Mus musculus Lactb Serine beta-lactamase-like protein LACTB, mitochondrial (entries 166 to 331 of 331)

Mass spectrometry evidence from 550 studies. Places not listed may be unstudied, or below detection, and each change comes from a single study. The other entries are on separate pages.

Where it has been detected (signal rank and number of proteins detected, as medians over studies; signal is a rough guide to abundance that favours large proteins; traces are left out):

• Ba/F3 cells: #2900 of 4900 (1 study)
• small intestine: #3200 of 6000 (2 studies, 2700 to 3700)
• embryonic stem cells: #3500 of 7000 (4 studies, 1500 to 5600)
• distal colon: #3200 of 6000 (1 study)
• thymus: #3700 of 7900 (2 studies, 3500 to 3900)
• T-cell blasts: #2700 of 4100 (1 study)
• Th17 cells: #3300 of 6000 (1 study)
• pancreatic islets: #3900 of 8500 (2 studies)
• small intestine epithelium: #2900 of 4900 (1 study)
• ileum: #3300 of 6100 (1 study)
• γδT17 cells: #3300 of 6100 (1 study)
• GT1-7 cells: #2800 of 4200 (1 study)
• bone marrow neutrophils: #2800 of 4200 (1 study)
• pancreas: #3700 of 7400 (2 studies, 3500 to 4000)
• forearm bone: #3500 of 6400 (1 study)
• colon: #3800 of 7500 (5 studies, 1200 to 6300)
• liver sinusoidal endothelial cells: #3500 of 6500 (1 study)
• proximal colon: #3400 of 5900 (1 study)
• bone marrow pro/pre-B cells: #2800 of 4200 (1 study)
• intestine: #3800 of 7600 (3 studies, 2600 to 4400)
• Hoxb8 progenitor cells: #3000 of 4800 (1 study)
• bEnd.3 cells: #3200 of 5300 (2 studies, 3000 to 3400)
• nucleus accumbens: #3300 of 5400 (1 study)
• dorsal root ganglion: #3900 of 7900 (3 studies, 3300 to 5000)
• tenocytes: #3500 of 6200 (1 study)
• pelvis: #3500 of 6100 (1 study)
• activated splenocytes: #3200 of 5000 (1 study)
• cortical neurons (Mus musculus with West Nile virus): #3200 of 4800 (1 study)
• pancreatic epithelial cells: #3300 of 5400 (1 study)
• spermatogonia: #3900 of 7300 (1 study)
• thoracic aorta: #4200 of 7900 (1 study)
• C2C12 cells: #4000 of 7200 (1 study)
• Neuro-2a cells: #4100 of 7200 (2 studies, 3800 to 4300)
• cortical astrocytes: #3900 of 6500 (1 study)
• stomach: #4200 of 7700 (3 studies, 2800 to 4600)
• mIMCD3 cells: #3600 of 5400 (1 study)
• NSC-34 cells: #3800 of 6300 (1 study)
• MIN6 cells: #4400 of 8300 (1 study)
• cytotoxic T cells: #4000 of 6700 (4 studies, 3800 to 4300)
• embryo head: #4300 of 7400 (1 study)
• femur: #4000 of 6200 (1 study)
• spermatocytes: #4300 of 7000 (1 study)
• posterior presomitic mesoderm: #4900 of 7800 (1 study)
• anterior presomitic mesoderm: #4900 of 7500 (1 study)
• ovary: #4700 of 6900 (2 studies, 4100 to 5300)
• somites: #5000 of 7500 (1 study)

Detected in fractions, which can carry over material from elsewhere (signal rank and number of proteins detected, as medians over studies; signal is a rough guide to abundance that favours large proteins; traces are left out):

• kidney, integral membranes: #120 of 1700 (1 study)
• kidney, mitochondria: #230 of 1100 (2 studies, 200 to 250)
• liver, mitochondria: #320 of 2100 (6 studies, 260 to 640)
• macrophages, ribosomes: #280 of 1400 (1 study)
• kidney, extracted fraction: #360 of 2300 (1 study)
• heart, mitochondria: #370 of 2200 (2 studies, 360 to 380)
• kidney tubular epithelial cells, mitochondria: #300 of 1400 (1 study)
• skeletal muscle, mitochondria: #280 of 1000 (1 study)
• urinary bladder, integral membranes: #390 of 1800 (1 study)
• heart, membranes: #570 of 3800 (2 studies, 500 to 630)
• brown adipose tissue, mitochondria: #620 of 4300 (1 study)
• liver, cytoplasm: #820 of 6600 (1 study)
• B16-F10 cells, protein aggregates: #400 of 1400 (1 study)
• primary hepatocytes, culture medium: #590 of 2900 (1 study)
• pachytene/diplotene/diakinesis spermatocytes, chromatin: #510 of 2000 (1 study)
• striatum, synaptosomes: #1000 of 7800 (1 study)
• cerebral cortex, synaptoneurosomes: #1100 of 8600 (1 study)
• brain, mitochondria: #590 of 2400 (3 studies, 390 to 680)
• brain microvessels, microvascular fragments: #1200 of 9100 (1 study)
• lung, integral membranes: #610 of 2200 (1 study)
• brain, membranes: #900 of 3900 (3 studies, 890 to 980)
• liver, nuclear extract: #1200 of 6500 (1 study)
• liver, membranes: #870 of 3500 (1 study)
• retina photoreceptor segments, photoreceptor segments: #880 of 3000 (1 study)
• brain, synaptic vesicles: #910 of 3100 (1 study)
• kidney, nuclear extract: #1400 of 7200 (1 study)
• cerebral cortex, synaptosomes: #1500 of 8100 (1 study)
• bone marrow, membranes: #1600 of 8500 (1 study)
• hippocampus, synaptosomes: #1600 of 8100 (1 study)
• C2C12 cells, nucleus: #1600 of 5800 (1 study)

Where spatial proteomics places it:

• mitochondrion: cortical neurons, liver, E14TG2a cells, RAW264.7 cells

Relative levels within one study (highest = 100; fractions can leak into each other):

• liver mitochondria 100, kidney mitochondria 98, brown adipose tissue mitochondria 20, heart mitochondria 18
• left ventricle 100, right ventricle 73, right atrium 20, left atrium 18
• liver 100, kidney 98, brain 32
• kidney 100, spleen 13, lung 13, thymus 1
• kidney 100, liver 92, brain 36
• liver 100, kidney 88, skeletal muscle 79, heart 67, down to lung 19
• paw skin 100, dorsal spinal cord 97, sciatic nerve 65, dorsal root ganglion 35
• fractions of neural stem cells: nucleus 100, cytosol 19, whole 18
• frontal cortex 100, olfactory bulb 79, hippocampus 74, striatum 71, down to cerebellum 45
• fractions of 4T1 cells: blebbisomes 100, motile vesicles 13, 2800 g pellet 11, small extracellular vesicles 9, down to large extracellular vesicles 5

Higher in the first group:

• Compound 27 Elovl1 inhibitor (7 days) vs vehicle — membrane fraction of bone marrow cells from INR leukemic mice co-cultured with bone marrow endothelial cells — 1.6-fold (n=3)
• 4 weeks vs 1 week of age — brain of C57BL/6J mice — 1.8-fold (n=9)
• germ-free vs conventional microbiota — cecum of adult female C57BL/6J mice — 2.4-fold (n=7)
• Clpp knockout vs control, both with non-targeting siRNA — immortalized mouse embryonic fibroblasts — quantified only in CLPP KO (n=3)
• day 4 neutrophils vs day 0 progenitors, control cells — neutrophils differentiated from mouse Hoxb8 cells for 4 days vs mouse Hoxb8 cell-derived progenitors, before differentiation — 1.7-fold (n=3)
• Foxn1 overexpression vs GFP control, both in hypoxia — cultured mouse keratinocytes co-cultured with dermal fibroblasts — 2.1-fold
• 4 weeks vs 1 week of age — kidney of C57BL/6J mice — 2.1-fold (n=10)
• NPLC0393 vs no NPLC0393, both with CCl4 — liver of male C57BL/6 mice — 1.6-fold (n=3)
• IMT vs vehicle, both on a high-fat diet — liver tissue of adult male C57BL/6N mice on a high-fat diet — 1.5-fold (n=3)
• IMT vs vehicle, both on a chow diet — ultrapure mitochondria isolated from liver of adult male C57BL/6N mice on a chow diet — 1.9-fold (n=3)
• IMT vs vehicle, both on a high-fat diet — ultrapure mitochondria isolated from liver of adult male C57BL/6N mice on a high-fat diet — 1.6-fold (n=3)
• 4 weeks vs 1 week of age — liver of C57BL/6J mice — 2.1-fold (n=10)
• p62 T352A knock-in vs p62 wild type, both with hepatocyte Atg7 knockout — cytoplasmic fraction of livers from 3-month-old C57BL/6 mice — 1.7-fold
• bleomycin vs saline, in Vcan heterozygous mice — lung tissue of mice — 1.5-fold (n=3)
• beta-cell Vps41 knockout vs floxed control — pancreatic islets of female mice — 1.7-fold (n=3)
• 24 h 2D culture of primary hepatocytes vs whole liver — primary hepatocytes isolated from liver of adult male C57BL/6NTac mice and 2D-cultured vs liver of adult male C57BL/6NTac mice — 4.4-fold (n=8)
• old vs young — back skin of mice — 1.4-fold (n=4)
• zygotene vs leptotene spermatocytes — sorted male germ cells from mouse testis — 2.4-fold (n=3)
• early pachytene vs zygotene spermatocytes — sorted male germ cells from mouse testis — 1.6-fold (n=3)
• 4 weeks vs 1 week of age — spleen of C57BL/6J mice — 1.7-fold (n=10)
• cold (5 °C) vs thermoneutral (30 °C), 3 weeks — subcutaneous white adipose tissue of male C57BL/6J mice — 1.8-fold (n=5)
• hypoxia vs normoxia, wild type — murine T cells — 1.7-fold (n=4)
• NHWD870 (4 mg/kg, 3 weeks) vs untreated — testis of six-week-old male C57 mice — 1.8-fold (n=3)

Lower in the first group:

• LPS + IL-4 stimulation vs naive — primary B cells from mouse lymph nodes, activated in culture — 2.3-fold (n=3)
• activated vs naive — primary B cells from mouse lymph nodes — 2.6-fold (n=3)
• LPS and IL-4 (24 h) vs naive — CD19+ B cells sorted from lymph nodes of adult C57BL/6 mice — 2.2-fold (n=3)
• anti-CD40 + IL-4 (40 h) vs naive — B cells purified from lymph nodes of adult C57BL/6 mice — 3.5-fold (n=3)
• anti-IgM (40 h) vs naive — B cells purified from lymph nodes of adult C57BL/6 mice — 1.8-fold (n=3)
• anti-IgM + anti-CD40 (40 h) vs naive — B cells purified from lymph nodes of adult C57BL/6 mice — 2.3-fold (n=3)
• anti-IgM + anti-CD40 + IL-4 (40 h) vs naive — B cells purified from lymph nodes of adult C57BL/6 mice — 4.2-fold (n=3)
• anti-IgM + IL-4 (40 h) vs naive — B cells purified from lymph nodes of adult C57BL/6 mice — 4.3-fold (n=3)
• leukemia with heterozygous mutant IL7R vs control pro/pre-B cells — sorted CD45-intermediate B220-intermediate IgM-negative pro- and pre-B cell precursors from bone marrow of mice — 2.3-fold (n=3)
• leukemia with homozygous mutant IL7R vs control pro/pre-B cells — sorted CD45-intermediate B220-intermediate IgM-negative pro- and pre-B cell precursors from bone marrow of mice — 2.3-fold (n=3)
• CD3/CD28 stimulation for 48 h vs not stimulated, Foxk1 knockout — CD8+ T cells from wild-type mice — 2.3-fold (n=4)
• wild-type C. rodentium-attached cells (6 dpi) vs uninfected — EpCAM+ colonic epithelial cells sorted from distal colon of C57BL/6 mice — 1.8-fold (n=3)
• CRM12 C. rodentium-attached cells (6 dpi) vs uninfected — EpCAM+ colonic epithelial cells sorted from distal colon of C57BL/6 mice — 1.6-fold (n=3)
• Usp30 knockout vs wild type, IL-2 maintained — in vitro activated cytotoxic T lymphocytes from mouse, maintained in IL-2 — 2.8-fold (n=4)
• Usp30 knockout vs wild type, both restimulated with anti-CD3 for 4.5 h — in vitro activated cytotoxic T lymphocytes from mouse, maintained in IL-2 — 2.3-fold (n=4)
• Usp30 knockout vs wild type, both restimulated with anti-CD3 for 4.5 h plus cycloheximide — in vitro activated cytotoxic T lymphocytes from mouse, maintained in IL-2 — 1.6-fold (n=4)
• day 3 vs day 0 of reprogramming, wild-type — mouse embryonic fibroblasts and early iPSC colonies during reprogramming with Yamanaka factors — 2.1-fold (n=3)
• Lonp1 siRNA knockdown vs non-targeting siRNA, both in Clpp knockout cells — immortalized mouse embryonic fibroblasts — quantified only in CLPP KO (n=3)
• 48 h of epiblast-like cell induction vs untreated — mouse embryonic stem cells (E14TG2a) differentiated towards epiblast-like cells — 2-fold (n=4)
• catalytic-mutant LSD1 (A540E/K662A) rescue vs Lsd1 knockout — mouse CCE embryonic stem cells — 1.4-fold (n=4)
• 96 h vs 0 h — mouse embryonic stem cell-derived gastruloids — quantified only in 0 h (n=3)
• 120 h vs 0 h — mouse embryonic stem cell-derived gastruloids — quantified only in 0 h (n=3)
• Bud23 knockout (Mck-Cre) vs Cre-negative littermate control — hearts of 26-day-old Bud23 fl/fl mice — 1.5-fold (n=3)
• heterozygous Chchd10 mutant knock-in vs wild type — heart tissue of mice — 1.8-fold (n=4)
• Rbm20 R636Q knock-in vs wild type — NP-40 soluble fraction of left ventricles of 14-17 week old mice — 1.6-fold (n=6)
• Pam3CSK4 (100 ng/mL, 6 h) vs untreated — immortalized bone-marrow-derived macrophages from mice — 3-fold (n=3)
• wild-type Citrobacter rodentium infection vs uninfected — intestinal epithelial cells isolated from the colon of mice — 1.7-fold (n=2)
• unilateral ureteral obstruction vs sham operation — kidney of adult mice — 3.6-fold (n=5)
• DEN-induced tumor vs nontumor tissue of DEN-treated mice — mitochondria isolated from liver of adult C3H/HeJ mice — 1.7-fold (n=9)
• CCl4 vs olive oil control — liver of male C57BL/6 mice — 1.7-fold (n=3)
• hepatocyte Tsc1 knockout with RagA GTP vs wild type — livers of adult female mice after 24 h fasting — 1.4-fold (n=4)
• advanced NASH (fibrotic) vs normal — liver of mice — 1.7-fold (n=8)
• hepatocyte-specific Atg7 knockout vs control — cytoplasmic fraction of livers from 3-month-old C57BL/6 mice — 2.2-fold
• hepatocyte Atg7 knockout with p62 S351A vs control — cytoplasmic fraction of livers from 3-month-old C57BL/6 mice — 1.6-fold
• Pkp2 conditional knockout vs control — right ventricle of mice — 1.3-fold (n=5)

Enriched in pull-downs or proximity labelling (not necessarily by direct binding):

• HA ribosome pull-down vs control without HA, after transverse aortic constriction — TRAP eluates from hearts of RiboTag mice — quantified only in TAC HA (n=4)

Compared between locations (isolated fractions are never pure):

• isolated brain endothelial cells vs full brain tissue — Mus musculus — 1.5-fold higher (n=4)
• cerebellum vs frontal cortex — Mus musculus — 2.2-fold lower (n=8)
• GFP-positive interneurons vs GFP-negative cells, both from sham mice — Mus musculus — 2.9-fold lower (n=6)
• GFP-positive interneurons vs GFP-negative cells, both sham — Mus musculus — 3.3-fold lower (n=6)
• dorsal spinal cord vs dorsal root ganglia — Mus musculus — 2.8-fold higher (n=6)
• heart vs skeletal muscle mitochondria, fed — Mus musculus mitochondria — 4.3-fold lower (n=5)
• kidney vs brain — Mus musculus — 3-fold higher (n=2)
• kidney vs brain — Mus musculus — 2.7-fold higher (n=2)
• left atrium vs left ventricle — heart tissue of mice — 5.6-fold lower (n=3)
• liver vs heart — Mus musculus mitochondria — 5.5-fold higher (n=5)
• liver vs brain — Mus musculus — 3.1-fold higher (n=2)
• liver vs brain — Mus musculus — 2.5-fold higher (n=2)
• lung vs kidney — Mus musculus — 9.4-fold lower (n=3)
• lung vs liver, ZT7 — Mus musculus nuclear extract — 3.5-fold lower (n=3)
• lung vs liver, ZT10 — Mus musculus nuclear extract — 5-fold lower (n=3)
• nucleus vs whole cell input — mouse neural stem cells — 5.7-fold higher (n=4)
• nucleus vs cytosol — mouse neural stem cells — 5.1-fold higher (n=4)
• outer nuclear layer vs photoreceptor segments, in control mice — Mus musculus — 9.3-fold lower (n=6)
• right atrium vs right ventricle — heart tissue of mice — 3.7-fold lower (n=3)
• thymus vs spleen — Mus musculus — 13-fold lower (n=3)